# FA 26:0

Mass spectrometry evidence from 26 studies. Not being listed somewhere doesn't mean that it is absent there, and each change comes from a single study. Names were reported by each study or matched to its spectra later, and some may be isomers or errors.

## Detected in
  blood plasma (Homo sapiens) [5 studies]
  blood serum (Homo sapiens) [2 studies]
  ear skin (Mus musculus) [2 studies]
  aerial parts (Arabidopsis thaliana) [1 study]
  shoot (Arabidopsis thaliana) [1 study]
  whole body (Haemonchus contortus) [1 study]
  HEK293 cells (Homo sapiens) [1 study]
  liver (Homo sapiens) [1 study]
  urine (Homo sapiens) [1 study]
  K562 cells (Homo sapiens) [1 study]
  jejunum lumen (Homo sapiens) [1 study]
  hepatocytes (Homo sapiens) [1 study]
  intestinal lumen (Homo sapiens) [1 study]
  stool (Homo sapiens) [1 study]
  feces (Homo sapiens) [1 study]
  HCT116 spheroids (Homo sapiens) [1 study]
  HT-29 spheroids (Homo sapiens) [1 study]
  blood (Homo sapiens) [1 study]
  mammary epithelial stem-like cells (Homo sapiens) [1 study]
  adrenal gland (Mus musculus) [1 study]
  brain (Mus musculus) [1 study]
  brown adipose tissue (Mus musculus) [1 study]
  feces (Mus musculus) [1 study]
  kidney (Mus musculus) [1 study]
  small intestine (Mus musculus) [1 study]
  cecal contents (Mus musculus) [1 study]
  gastric antrum (Mus musculus) [1 study]
  gastric corpus (Mus musculus) [1 study]
  blood plasma (Mus musculus) [1 study]
  epididymal adipose tissue (Mus musculus) [1 study]
  small intestine contents (Mus musculus) [1 study]
  aerial parts (Oryza sativa) [1 study]
  heart (Rattus norvegicus) [1 study]

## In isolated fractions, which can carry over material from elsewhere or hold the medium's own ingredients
  culture medium (Cricetulus griseus) [1 study]
  gastric antrum, isolated glands (Mus musculus) [1 study]
  gastric corpus, isolated glands (Mus musculus) [1 study]

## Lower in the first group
  Spade vs wild type at 8 weeks — ear skin of mice at 8 weeks of age — 2.5× (n=4)
  Spade vs wild type at 10 weeks — ear skin of mice at 10 weeks of age — 7× (n=3)
  1000 nM methotrexate (24 h) vs vehicle — human K562 cells — 2.8× (n=10)